# sbcC, Nuclease SbcCD subunit C in Bacillus subtilis

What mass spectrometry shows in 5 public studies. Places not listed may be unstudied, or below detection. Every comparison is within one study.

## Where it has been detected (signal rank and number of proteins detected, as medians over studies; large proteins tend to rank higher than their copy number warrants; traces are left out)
- pellicle biofilm; rank 1300 of 2500 (1 study)
- cultured cells; rank 1100 of 1700 (4 studies, 630 to 1200)

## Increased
- 32 h vs 8 h of biofilm growth — pellicle biofilm of Bacillus subtilis NCIB 3610 — 1.6× (n=3)